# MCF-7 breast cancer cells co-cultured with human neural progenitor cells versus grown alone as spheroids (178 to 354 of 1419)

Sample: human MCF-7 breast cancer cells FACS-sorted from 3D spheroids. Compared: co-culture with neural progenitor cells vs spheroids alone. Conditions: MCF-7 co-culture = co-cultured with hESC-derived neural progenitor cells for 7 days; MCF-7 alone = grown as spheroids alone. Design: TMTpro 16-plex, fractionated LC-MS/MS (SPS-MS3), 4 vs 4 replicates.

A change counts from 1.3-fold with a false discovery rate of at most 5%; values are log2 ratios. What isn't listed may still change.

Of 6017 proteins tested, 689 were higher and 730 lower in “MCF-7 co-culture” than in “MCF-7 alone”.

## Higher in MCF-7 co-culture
Symbol	Protein id	Description	Log2 ratio	Consistent replicates	q
MCCC2	Q9HCC0	Methylcrotonoyl-CoA carboxylase beta chain, mitochondrial	+1.1	4/4	7e-07
LCN2	P80188	Neutrophil gelatinase-associated lipocalin	+1.1	3/3	0.002
NAGLU	P54802	Alpha-N-acetylglucosaminidase	+1.1	4/4	2e-07
HIVEP3	Q5T1R4	Transcription factor HIVEP3	+1.1	3/3	0.001
CACNG6	Q9BXT2	Voltage-dependent calcium channel gamma-6 subunit	+1.1	4/4	0.0001
WASH4P	A8MWX3	Putative WAS protein family homolog 4	+1.1	3/3	0.004
PHF1	O43189	PHD finger protein 1	+1.1	3/3	0.002
RET	P07949	Proto-oncogene tyrosine-protein kinase receptor Ret	+1.1	3/3	0.0004
TTC1	Q99614	Tetratricopeptide repeat protein 1	+1.1	4/4	1e-05
FTL	P02792	Ferritin light chain	+1.1	4/4	0.002
MAX	P61244	Protein max	+1.1	4/4	0.0003
NDUFAB1	O14561	Acyl carrier protein, mitochondrial	+1.1	3/3	0.0001
MIPEP	Q99797	Mitochondrial intermediate peptidase	+1.1	4/4	0.0007
ANXA5	P08758	Annexin A5	+1.1	4/4	2e-07
ZNF512B	Q96KM6	Zinc finger protein 512B	+1.1	4/4	0.0009
A6NIL9	A6NIL9		+1.0	3/3	4e-05
RAPGEF5	A0A590UJR0	Rap guanine nucleotide exchange factor 5	+1.0	3/3	0.004
HTRA1	Q92743	Serine protease HTRA1	+1.0	3/3	0.001
ADGRE5	P48960	Adhesion G protein-coupled receptor E5	+1.0	4/4	0.002
QPRT	Q15274	Nicotinate-nucleotide pyrophosphorylase [carboxylating]	+1.0	4/4	7e-07
CHAF1B	Q13112	Chromatin assembly factor 1 subunit B	+1.0	3/3	3e-05
HYCC1	Q9BYI3	Hyccin	+1.0	3/3	0.005
OGDH	Q02218	2-oxoglutarate dehydrogenase complex component E1	+1.0	4/4	9e-08
TMLHE	Q9NVH6	Trimethyllysine dioxygenase, mitochondrial	+1.0	4/4	0.0005
PPM1E	Q8WY54	Protein phosphatase 1E	+1.0	3/3	0.002
BRD2	P25440	Bromodomain-containing protein 2	+1.0	4/4	2e-06
OAT	P04181	Ornithine aminotransferase, mitochondrial	+1.0	4/4	8e-08
HSP90AA4P	Q58FG1	Putative heat shock protein HSP 90-alpha A4	+1.0	4/4	0.0007
MECP2	P51608	Methyl-CpG-binding protein 2	+1.0	3/3	0.0001
MUC1	P15941	Mucin-1	+1.0	4/4	5e-07
GPX4	P36969	Phospholipid hydroperoxide glutathione peroxidase GPX4	+1.0	4/4	4e-05
H1-5	P16401	Histone H1.5	+1.0	4/4	4e-06
SUCLG1	P53597	Succinate--CoA ligase [ADP/GDP-forming] subunit alpha, mitochondrial	+1.0	4/4	4e-06
GAA	P10253	Lysosomal alpha-glucosidase	+1.0	4/4	2e-07
GNS	P15586	N-acetylglucosamine-6-sulfatase	+1.0	4/4	0.0002
APEH	P13798	Acylamino-acid-releasing enzyme	+1.0	4/4	3e-07
MAP3K6	O95382	Mitogen-activated protein kinase kinase kinase 6	+1.0	3/3	0.01
NT5DC2	Q9H857	5'-nucleotidase domain-containing protein 2	+1.0	4/4	0.006
DPP7	Q9UHL4	Dipeptidyl peptidase 2	+1.0	4/4	2e-06
BCAM	P50895	Basal cell adhesion molecule	+1.0	4/4	9e-07
SLC12A2	P55011	Solute carrier family 12 member 2	+1.0	4/4	1e-07
NEU1	Q99519	Sialidase-1	+1.0	4/4	9e-06
THEM6	Q8WUY1	Protein THEM6	+1.0	3/3	0.04
ACSS3	Q9H6R3	Acyl-CoA synthetase short-chain family member 3, mitochondrial	+1.0	4/4	2e-06
IRF9	Q00978	Interferon regulatory factor 9	+1.0	3/3	5e-06
CBX5	P45973	Chromobox protein homolog 5	+1.0	4/4	1e-05
YY1	P25490	Transcriptional repressor protein YY1	+1.0	4/4	0.0005
BAG4	O95429	BAG family molecular chaperone regulator 4	+1.0	3/3	0.03
NFIB	O00712	Nuclear factor 1 B-type	+1.0	3/3	8e-06
PRKX	P51817	cAMP-dependent protein kinase catalytic subunit PRKX	+1.0	3/3	0.01
CDCA8	Q53HL2	Borealin	+0.9	3/3	0.01
ASPM	Q8IZT6	Abnormal spindle-like microcephaly-associated protein	+0.9	3/3	0.04
ANXA7	P20073	Annexin A7	+0.9	4/4	4e-06
SERPINA5	P05154	Plasma serine protease inhibitor	+0.9	3/3	0.0003
MMUT	P22033	Methylmalonyl-CoA mutase, mitochondrial	+0.9	4/4	2e-06
NAT1	P18440	Arylamine N-acetyltransferase 1	+0.9	4/4	0.0003
TSFM	P43897	Elongation factor Ts, mitochondrial	+0.9	4/4	1e-06
LSS	P48449	Lanosterol synthase	+0.9	4/4	6e-08
THBS1	P07996	Thrombospondin-1	+0.9	4/4	1e-06
ECI2	O75521	Enoyl-CoA delta isomerase 2	+0.9	4/4	0.0004
TMEM106B	Q9NUM4	Transmembrane protein 106B	+0.9	3/3	0.0001
RABEP1	Q15276	Rab GTPase-binding effector protein 1	+0.9	4/4	5e-06
ISYNA1	Q9NPH2	Inositol-3-phosphate synthase 1	+0.9	4/4	4e-06
POR	P16435	NADPH--cytochrome P450 reductase	+0.9	4/4	5e-05
ACADSB	P45954	Short/branched chain specific acyl-CoA dehydrogenase, mitochondrial	+0.9	4/4	4e-07
CRAT	P43155	Carnitine O-acetyltransferase	+0.9	4/4	0.0008
CALU	O43852	Calumenin	+0.9	4/4	2e-07
UNG	P13051	Uracil-DNA glycosylase	+0.9	4/4	2e-05
HEMGN	Q9BXL5	Hemogen	+0.9	3/3	0.007
TESK2	Q96S53	Dual specificity testis-specific protein kinase 2	+0.9	3/3	0.0002
DHTKD1	Q96HY7	2-oxoadipate dehydrogenase complex component E1	+0.9	4/4	8e-06
FAM169A	Q9Y6X4	Soluble lamin-associated protein of 75 kDa	+0.9	3/3	0.0001
D2HGDH	Q8N465	D-2-hydroxyglutarate dehydrogenase, mitochondrial	+0.9	4/4	7e-06
DHCR24	Q15392	Delta(24)-sterol reductase	+0.9	3/3	0.001
PURA	Q00577	Transcriptional activator protein Pur-alpha	+0.9	4/4	0.0004
ECH1	Q13011	Delta(3,5)-Delta(2,4)-dienoyl-CoA isomerase, mitochondrial	+0.9	4/4	1e-07
FUCA2	Q9BTY2	Plasma alpha-L-fucosidase	+0.9	4/4	2e-05
MX1	P20591	Interferon-induced GTP-binding protein Mx1	+0.9	4/4	0.0006
PHYH	O14832	Phytanoyl-CoA dioxygenase, peroxisomal	+0.9	4/4	4e-05
AKR1B10	O60218	Aldo-keto reductase family 1 member B10	+0.9	3/3	0.008
NKAPD1	Q6ZUT1	Uncharacterized protein NKAPD1	+0.9	3/3	0.006
H1-3	P16402	Histone H1.3	+0.8	3/3	1e-05
AIFM1	O95831	Apoptosis-inducing factor 1, mitochondrial	+0.8	4/4	2e-05
ALDH18A1	P54886	Delta-1-pyrroline-5-carboxylate synthase	+0.8	4/4	8e-07
RCN1	Q15293	Reticulocalbin-1	+0.8	4/4	7e-06
RPAP1	Q9BWH6	RNA polymerase II-associated protein 1	+0.8	4/4	0.0002
NDUFAF1	Q9Y375	Complex I intermediate-associated protein 30, mitochondrial	+0.8	4/4	0.01
ZC3H18	E7ERS3	Zinc finger CCCH domain-containing protein 18	+0.8	4/4	8e-07

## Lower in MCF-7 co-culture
Gene name	Accession	Name	Log2 ratio	Consistent replicates	q
TICAM2	Q86XR7	TIR domain-containing adapter molecule 2	-1.1	4/4	1e-05
DCTN2	Q13561	Dynactin subunit 2	-1.1	4/4	0.0006
NT5C2	P49902	Cytosolic purine 5'-nucleotidase	-1.1	4/4	1e-08
FADD	Q13158	FAS-associated death domain protein	-1.1	4/4	0.0003
ARPC5L	Q9BPX5	Actin-related protein 2/3 complex subunit 5-like protein	-1.1	4/4	1e-05
BRK1	Q8WUW1	Protein BRICK1	-1.1	3/3	0.0002
GNPNAT1	Q96EK6	Glucosamine 6-phosphate N-acetyltransferase	-1.1	4/4	2e-06
EPHA4	P54764	Ephrin type-A receptor 4	-1.1	3/3	4e-06
RAC1	P63000	Ras-related C3 botulinum toxin substrate 1	-1.1	4/4	1e-06
EIF4H	Q15056	Eukaryotic translation initiation factor 4H	-1.1	4/4	1e-06
COX6B1	P14854	Cytochrome c oxidase subunit 6B1	-1.1	3/3	0.003
ULK1	O75385	Serine/threonine-protein kinase ULK1	-1.0	3/3	0.0003
TIMM50	Q3ZCQ8	Mitochondrial import inner membrane translocase subunit TIM50	-1.0	4/4	0.003
GAPDHS	O14556	Glyceraldehyde-3-phosphate dehydrogenase, testis-specific	-1.0	3/3	1e-06
PEF1	Q9UBV8	Peflin	-1.0	4/4	4e-05
COPS4	Q9BT78	COP9 signalosome complex subunit 4	-1.0	4/4	6e-06
PEBP1	P30086	Phosphatidylethanolamine-binding protein 1	-1.0	4/4	6e-07
STIP1	P31948	Stress-induced-phosphoprotein 1	-1.0	4/4	5e-06
TTC9C	Q8N5M4	Tetratricopeptide repeat protein 9C	-1.0	4/4	9e-07
CHML	P26374	Rab proteins geranylgeranyltransferase component A 2	-1.0	4/4	0.01
SNRPC	P09234	U1 small nuclear ribonucleoprotein C	-1.0	4/4	2e-05
DBI	P07108	Acyl-CoA-binding protein	-1.0	4/4	0.0008
NDUFA5	Q16718	NADH dehydrogenase [ubiquinone] 1 alpha subcomplex subunit 5	-1.0	4/4	0.0006
TRIR	Q9BQ61	Telomerase RNA component interacting RNase	-1.0	4/4	7e-06
SENP8	Q96LD8	Sentrin-specific protease 8	-1.0	3/3	1e-05
HSBP1	O75506	Heat shock factor-binding protein 1	-1.0	3/3	0.001
TPD52	P55327	Tumor protein D52	-1.0	4/4	4e-05
UBE2V1	Q13404	Ubiquitin-conjugating enzyme E2 variant 1	-1.0	4/4	4e-06
HSPE1	P61604	10 kDa heat shock protein, mitochondrial	-1.0	4/4	4e-06
FLNA	P21333	Filamin-A	-1.0	4/4	6e-07
PRDX6	P30041	Peroxiredoxin-6	-1.0	4/4	1e-07
TUSC2	O75896	Tumor suppressor candidate 2	-1.0	3/3	0.009
PHPT1	Q9NRX4	14 kDa phosphohistidine phosphatase	-1.0	4/4	1e-05
PPIL3	Q9H2H8	Peptidyl-prolyl cis-trans isomerase-like 3	-1.0	4/4	7e-05
APRT	P07741	Adenine phosphoribosyltransferase	-1.0	4/4	2e-07
AKAP17A	Q02040	A-kinase anchor protein 17A	-1.0	4/4	7e-06
SERPINF1	P36955	Pigment epithelium-derived factor	-1.0	3/3	0.003
COMMD5	Q9GZQ3	COMM domain-containing protein 5	-1.0	3/3	2e-05
TNIP1	Q15025	TNFAIP3-interacting protein 1	-1.0	4/4	0.0002
ADI1	Q9BV57	Acireductone dioxygenase	-1.0	4/4	4e-06
ZNF598	Q86UK7	E3 ubiquitin-protein ligase ZNF598	-1.0	4/4	8e-07
BORCS5	Q969J3	BLOC-1-related complex subunit 5	-1.0	3/3	0.0003
TUBA8	Q9NY65	Tubulin alpha-8 chain	-1.0	3/3	0.0001
CCDC12	Q8WUD4	Coiled-coil domain-containing protein 12	-0.9	4/4	2e-06
PRSS23	O95084	Serine protease 23	-0.9	3/3	0.01
NHERF1	O14745	Na(+)/H(+) exchange regulatory cofactor NHE-RF1	-0.9	4/4	0.0002
DNLZ	Q5SXM8	DNL-type zinc finger protein	-0.9	3/3	0.0002
RPL14	P50914	Large ribosomal subunit protein eL14	-0.9	3/3	0.01
KAZN	Q674X7	Kazrin	-0.9	4/4	0.001
MKNK1	Q9BUB5	MAP kinase-interacting serine/threonine-protein kinase 1	-0.9	3/3	0.002
MED18	Q9BUE0	Mediator of RNA polymerase II transcription subunit 18	-0.9	4/4	7e-05
JAK1	P23458	Tyrosine-protein kinase JAK1	-0.9	3/3	0.0002
FKBPL	Q9UIM3	FK506-binding protein-like	-0.9	4/4	0.0006
RAB11B	Q15907	Ras-related protein Rab-11B	-0.9	4/4	6e-05
GPRC5A	Q8NFJ5	Retinoic acid-induced protein 3	-0.9	3/3	0.0001
TMOD3	Q9NYL9	Tropomodulin-3	-0.9	4/4	1e-05
ZFAND1	Q8TCF1	AN1-type zinc finger protein 1	-0.9	4/4	0.002
DNAL4	O96015	Dynein axonemal light chain 4	-0.9	3/3	0.0006
SLC7A6	Q92536	Y+L amino acid transporter 2	-0.9	3/3	0.004
MTPN	P58546	Myotrophin	-0.9	4/4	0.002
EIF1	P41567	Eukaryotic translation initiation factor 1	-0.9	4/4	1e-05
SNRPF	P62306	Small nuclear ribonucleoprotein F	-0.9	4/4	1e-06
TPD52L2	O43399	Tumor protein D54	-0.9	4/4	2e-05
SIAH2	O43255	E3 ubiquitin-protein ligase SIAH2	-0.9	3/3	0.01
CHAC2	Q8WUX2	Glutathione-specific gamma-glutamylcyclotransferase 2	-0.9	4/4	0.0002
LCP1	P13796	Plastin-2	-0.9	4/4	0.0004
RND3	P61587	Rho-related GTP-binding protein RhoE	-0.9	3/3	0.05
COMMD1	Q8N668	COMM domain-containing protein 1	-0.9	4/4	0.001
CELSR2	Q9HCU4	Cadherin EGF LAG seven-pass G-type receptor 2	-0.9	3/3	0.0007
SRA1	Q9HD15	Steroid receptor RNA activator 1	-0.9	4/4	0.0002
RAP1A	P62834	Ras-related protein Rap-1A	-0.9	4/4	6e-05
LACC1	Q8IV20	Purine nucleoside phosphorylase LACC1	-0.9	3/3	0.009
RNF25	Q96BH1	E3 ubiquitin-protein ligase RNF25	-0.9	4/4	0.0004
LYRM2	Q9NU23	LYR motif-containing protein 2	-0.9	4/4	0.001
THEMIS	Q8N1K5	Protein THEMIS	-0.9	3/3	0.0002
GLTP	Q9NZD2	Glycolipid transfer protein	-0.9	4/4	0.0006
MINK1	Q8N4C8	Misshapen-like kinase 1	-0.9	4/4	0.0005
ALKBH3	Q96Q83	Alpha-ketoglutarate-dependent dioxygenase alkB homolog 3	-0.9	3/3	0.01
INTS12	Q96CB8	Integrator complex subunit 12	-0.9	4/4	0.03
NDUFA2	O43678	NADH dehydrogenase [ubiquinone] 1 alpha subcomplex subunit 2	-0.9	4/4	2e-05
NME2	P22392	Nucleoside diphosphate kinase B	-0.9	4/4	3e-06
CCDC43	Q96MW1	Coiled-coil domain-containing protein 43	-0.9	4/4	0.001
SLFN11	Q7Z7L1	Schlafen family member 11	-0.9	3/3	0.002
RAB10	P61026	Ras-related protein Rab-10	-0.9	4/4	1e-06
CASP2	P42575	Caspase-2	-0.9	4/4	0.0005
TBCA	O75347	Tubulin-specific chaperone A	-0.9	4/4	5e-05
TMED10	P49755	Transmembrane emp24 domain-containing protein 10	-0.9	4/4	1e-05
FBXL20	Q96IG2	F-box/LRR-repeat protein 20	-0.8	3/3	0.007
E2F3	O00716	Transcription factor E2F3	-0.8	3/3	0.006